Pseudomonas putida DNA-cytosine methyltransferase (PP_3989)

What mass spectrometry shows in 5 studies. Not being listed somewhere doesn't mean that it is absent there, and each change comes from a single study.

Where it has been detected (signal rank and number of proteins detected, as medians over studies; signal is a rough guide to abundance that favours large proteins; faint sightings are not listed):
cultured cells	rank 1200 of 1900 (3 studies, 1000 to 1700)

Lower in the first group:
24 h vs 8 h in deepwell plates [Pseudomonas putida KT2440 engineered strain 2595]: quantified only in deepwell 8 h (n=3)

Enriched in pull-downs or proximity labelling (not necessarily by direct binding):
PQQ2 probe vs native PQQ [Pseudomonas putida KT2440 cells labeled in situ and enriched on streptavidin]: 2× (n=4)